## Macaca fascicularis Actin related protein 2 (ACTR2)

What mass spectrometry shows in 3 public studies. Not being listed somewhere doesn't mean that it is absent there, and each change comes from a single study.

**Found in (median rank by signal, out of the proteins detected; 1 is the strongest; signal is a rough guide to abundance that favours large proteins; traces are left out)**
spinal cord  #450 of 5200 (1 study)
cerebral cortex  #490 of 5300 (1 study)
liver  #1800 of 4300 (1 study)

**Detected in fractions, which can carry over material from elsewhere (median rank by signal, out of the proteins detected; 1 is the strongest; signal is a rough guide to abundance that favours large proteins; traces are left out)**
cerebral cortex, synaptosomes  #390 of 7900 (1 study)